## Saccharomyces cerevisiae NUP60 – Nucleoporin NUP60

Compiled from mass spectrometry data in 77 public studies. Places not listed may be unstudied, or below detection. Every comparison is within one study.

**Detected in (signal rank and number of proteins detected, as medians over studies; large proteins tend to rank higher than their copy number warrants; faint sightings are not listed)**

- cultured cells	#1200 of 3300 (64 studies, middle half 980 to 1500)
- colonies	#1200 of 2500 (1 study)
- meiotic cells	#1700 of 2600 (1 study)

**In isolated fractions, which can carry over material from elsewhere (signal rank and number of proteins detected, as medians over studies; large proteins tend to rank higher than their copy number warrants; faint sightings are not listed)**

- cultured cells, insoluble fraction	#730 of 3200 (1 study)
- cultured cells, crude membranes	#790 of 3500 (1 study)
- cultured cells, chromatin	#880 of 4300 (2 studies, 820 to 950)
- cultured cells, 6,000 g pellet	#860 of 4000 (1 study)

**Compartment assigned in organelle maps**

- nuclear envelope	yeast cells
- nucleus	yeast cells

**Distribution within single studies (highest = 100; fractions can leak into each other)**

- fractions of cultured cells: whole 100, ER membranes, Rtn1 immunoisolation 96, crude membranes 85, carbonate-washed membranes 42
- fractions of cultured cells: 30 kDa filter retentate 100, 50 kDa filter retentate 47, 100 kDa filter retentate 27
- fractions of cultured cells: 6,000 g pellet 100, 3,000 g pellet 70, 1,000 g pellet 63, 12,000 g pellet 16, down to 24,000 g pellet 2

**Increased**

- prior heat shock vs no heat shock, 1 h glucose starvation — haploid Saccharomyces cerevisiae cells grown in SCD medium — 1.6× (n=4)

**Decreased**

- replicatively aged vs young cells, both under caloric restriction — whole-cell extracts of Saccharomyces cerevisiae cells sorted by replicative age — 9.4× (n=3)
- ethanol vs glucose as carbon source, wild type — Saccharomyces cerevisiae cells — 2.5× (n=4)

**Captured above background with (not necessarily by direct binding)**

- Prp43-TAP pull-down vs untagged control pull-down — TAP pull-downs from Saccharomyces cerevisiae BY4741 cells grown in YPD — 4.8× (n=4)
- Pex3-TurboID pull-down vs control without TurboID, both with 100 µM biotin for 3 h — streptavidin pull-downs from Saccharomyces cerevisiae cells overexpressing Pex3 under the TEF1 promoter, grown in YPAD with biotin — quantified only in Pex3-TurboID (n=3)

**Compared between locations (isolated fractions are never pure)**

- Elo3-isolated ER membranes vs whole cell lysate — Saccharomyces cerevisiae cells expressing Elo3 bait grown in SCD complete medium — 2.1× lower (n=3)
- Rtn1-isolated ER membranes vs whole cell lysate — Saccharomyces cerevisiae cells expressing Rtn1 bait grown in SCD complete medium — 2.2× lower (n=3)

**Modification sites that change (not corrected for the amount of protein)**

- S10 phosphorylation (P39705): PKA inhibitor vs untreated, in exponential growth — Saccharomyces cerevisiae cells grown in SD medium — 2.6× lower (n=3)
- S10 phosphorylation (P39705): 8 days of starvation vs exponential growth, both untreated — Saccharomyces cerevisiae cells grown in SD medium — quantified only in exponential untreated (n=3)
- S10 phosphorylation (P39705): heat shock vs exponential growth, both untreated — Saccharomyces cerevisiae cells grown in SD medium — 2.6× lower (n=3)
- S10 phosphorylation (P39705): starvation vs exponential growth — Saccharomyces cerevisiae BY4741 cells — 1.8× lower (n=2)
- S152 phosphorylation (P39705): nocodazole mitotic arrest (90 min) vs early S-phase (30 min) after release from G1 — W303 Saccharomyces cerevisiae cells synchronized in G1 with alpha factor and released — 3.1× higher (n=3)
- S152 phosphorylation (P39705): nitrogen starvation vs exponential growth, wild type — Saccharomyces cerevisiae wild-type cells grown in synthetic dextrose complete medium — 1.5× lower (n=6)
- S162 phosphorylation (P39705): nocodazole mitotic arrest (90 min) vs early S-phase (30 min) after release from G1 — W303 Saccharomyces cerevisiae cells synchronized in G1 with alpha factor and released — 1.8× higher (n=3)
- S162 phosphorylation (P39705): 8 days of starvation vs exponential growth, both untreated — Saccharomyces cerevisiae cells grown in SD medium — quantified only in exponential untreated (n=3)
- S171 phosphorylation (P39705): rim15 deletion vs wild type, both treated with rapamycin for 1 h — Saccharomyces cerevisiae cells grown in synthetic dextrose complete medium — 2.2× lower (n=3)
- S171 phosphorylation (P39705): nocodazole mitotic arrest (90 min) vs early S-phase (30 min) after release from G1 — W303 Saccharomyces cerevisiae cells synchronized in G1 with alpha factor and released — 2.2× higher (n=3)
- S171 phosphorylation (P39705): 8 days of starvation vs exponential growth, both untreated — Saccharomyces cerevisiae cells grown in SD medium — quantified only in exponential untreated (n=3)
- S171 phosphorylation (P39705): heat shock vs exponential growth, both untreated — Saccharomyces cerevisiae cells grown in SD medium — 7.6× lower (n=3)
- S171 phosphorylation (P39705): nitrogen starvation vs exponential growth, wild type — Saccharomyces cerevisiae wild-type cells grown in synthetic dextrose complete medium — 1.6× lower (n=6)
- S171 phosphorylation (P39705): starvation vs exponential growth — Saccharomyces cerevisiae BY4741 cells — 50× lower (n=2)
- S197 phosphorylation (P39705): starvation vs exponential growth — Saccharomyces cerevisiae BY4741 cells — 2× lower (n=2)
- S214 phosphorylation (P39705): heat shock vs exponential growth, both untreated — Saccharomyces cerevisiae cells grown in SD medium — 2.9× lower (n=3)
- S222 phosphorylation (P39705): nocodazole mitotic arrest (90 min) vs early S-phase (30 min) after release from G1 — W303 Saccharomyces cerevisiae cells synchronized in G1 with alpha factor and released — 1.9× higher (n=3)
- S246 phosphorylation (P39705): heat shock vs exponential growth, both untreated — Saccharomyces cerevisiae cells grown in SD medium — quantified only in exponential untreated (n=3)
- S249 phosphorylation (P39705): starvation vs exponential growth — Saccharomyces cerevisiae BY4741 cells — quantified only in Exponential (n=2)
- S312 phosphorylation (P39705): starvation vs exponential growth — Saccharomyces cerevisiae BY4741 cells — 8.9× higher (n=2)
- S322 phosphorylation (P39705): nitrogen starvation vs exponential growth, wild type — Saccharomyces cerevisiae wild-type cells grown in synthetic dextrose complete medium — 2.3× higher (n=6)
- S352 phosphorylation (P39705): heat shock vs exponential growth, both untreated — Saccharomyces cerevisiae cells grown in SD medium — 3× lower (n=3)
- S352 phosphorylation (P39705): starvation vs exponential growth — Saccharomyces cerevisiae BY4741 cells — 8.7× lower (n=2)
- S371 and/or S374 phosphorylation (P39705): heat shock vs exponential growth, both untreated — Saccharomyces cerevisiae cells grown in SD medium — quantified only in exponential untreated (n=3)
- S382 phosphorylation (P39705): nocodazole mitotic arrest (90 min) vs early S-phase (30 min) after release from G1 — W303 Saccharomyces cerevisiae cells synchronized in G1 with alpha factor and released — 1.4× higher (n=3)
- S450 phosphorylation (P39705): nitrogen starvation vs exponential growth, wild type — Saccharomyces cerevisiae wild-type cells grown in synthetic dextrose complete medium — 1.9× lower (n=6)
- S473 phosphorylation (P39705): rim15 deletion vs wild type, both treated with rapamycin for 1 h — Saccharomyces cerevisiae cells grown in synthetic dextrose complete medium — 4× lower (n=3)
- S473 phosphorylation (P39705): nocodazole mitotic arrest (90 min) vs early S-phase (30 min) after release from G1 — W303 Saccharomyces cerevisiae cells synchronized in G1 with alpha factor and released — 3.5× higher (n=3)
- S473 phosphorylation (P39705): 8 days of starvation vs exponential growth, both untreated — Saccharomyces cerevisiae cells grown in SD medium — quantified only in exponential untreated (n=3)
- S473 phosphorylation (P39705): nitrogen starvation vs exponential growth, wild type — Saccharomyces cerevisiae wild-type cells grown in synthetic dextrose complete medium — 1.9× lower (n=6)
- S473 phosphorylation (P39705): starvation vs exponential growth — Saccharomyces cerevisiae BY4741 cells — quantified only in Exponential (n=2)
- S478 phosphorylation (P39705): nitrogen starvation vs exponential growth, wild type — Saccharomyces cerevisiae wild-type cells grown in synthetic dextrose complete medium — 2.9× lower (n=6)
- S480 phosphorylation (P39705): nocodazole mitotic arrest (90 min) vs early S-phase (30 min) after release from G1 — W303 Saccharomyces cerevisiae cells synchronized in G1 with alpha factor and released — 2.6× lower (n=3)
- S480 phosphorylation (P39705): nitrogen starvation vs exponential growth, wild type — Saccharomyces cerevisiae wild-type cells grown in synthetic dextrose complete medium — 2.3× lower (n=6)
- S63 phosphorylation (P39705): nitrogen starvation vs exponential growth, wild type — Saccharomyces cerevisiae wild-type cells grown in synthetic dextrose complete medium — 1.5× lower (n=6)
- S70 phosphorylation (P39705): rim15 deletion vs wild type, both treated with rapamycin for 1 h — Saccharomyces cerevisiae cells grown in synthetic dextrose complete medium — 3.6× lower (n=3)
- S70 phosphorylation (P39705): heat shock vs exponential growth, both untreated — Saccharomyces cerevisiae cells grown in SD medium — quantified only in exponential untreated (n=3)
- S78 phosphorylation (P39705): heat shock vs exponential growth, both untreated — Saccharomyces cerevisiae cells grown in SD medium — quantified only in exponential untreated (n=3)
- S81 phosphorylation (P39705): heat shock vs exponential growth, both untreated — Saccharomyces cerevisiae cells grown in SD medium — quantified only in exponential untreated (n=3)
- S81 phosphorylation (P39705): starvation vs exponential growth — Saccharomyces cerevisiae BY4741 cells — quantified only in Exponential (n=2)
- S89 phosphorylation (P39705): nocodazole mitotic arrest (90 min) vs early S-phase (30 min) after release from G1 — W303 Saccharomyces cerevisiae cells synchronized in G1 with alpha factor and released — 9.4× higher (n=3)
- S89 phosphorylation (P39705): starvation vs exponential growth — Saccharomyces cerevisiae BY4741 cells — quantified only in Exponential (n=2)
- T112 phosphorylation (P39705): starvation vs exponential growth — Saccharomyces cerevisiae BY4741 cells — quantified only in Exponential (n=2)
- T204 phosphorylation (P39705): nitrogen starvation vs exponential growth, wild type — Saccharomyces cerevisiae wild-type cells grown in synthetic dextrose complete medium — 1.7× lower (n=6)
- T245 phosphorylation (P39705): nitrogen starvation vs exponential growth, wild type — Saccharomyces cerevisiae wild-type cells grown in synthetic dextrose complete medium — 1.5× lower (n=6)
- T451 phosphorylation (P39705): rapamycin for 1 h vs untreated, in npr1 deletion cells — Saccharomyces cerevisiae cells grown in synthetic dextrose complete medium — 1.7× higher (n=3)
- T451 phosphorylation (P39705): 8 days of starvation vs exponential growth, both untreated — Saccharomyces cerevisiae cells grown in SD medium — 27× higher (n=3)
- T451 phosphorylation (P39705): nitrogen starvation vs exponential growth, wild type — Saccharomyces cerevisiae wild-type cells grown in synthetic dextrose complete medium — 1.5× lower (n=6)
- T460 phosphorylation (P39705): rim15 deletion vs wild type, both treated with rapamycin for 1 h — Saccharomyces cerevisiae cells grown in synthetic dextrose complete medium — 2.7× lower (n=3)
- T460 phosphorylation (P39705): nocodazole mitotic arrest (90 min) vs early S-phase (30 min) after release from G1 — W303 Saccharomyces cerevisiae cells synchronized in G1 with alpha factor and released — 1.6× higher (n=3)
- T460 phosphorylation (P39705): 8 days of starvation vs exponential growth, both untreated — Saccharomyces cerevisiae cells grown in SD medium — 2.9× lower (n=3)
- T460 phosphorylation (P39705): nitrogen starvation vs exponential growth, wild type — Saccharomyces cerevisiae wild-type cells grown in synthetic dextrose complete medium — 1.7× lower (n=6)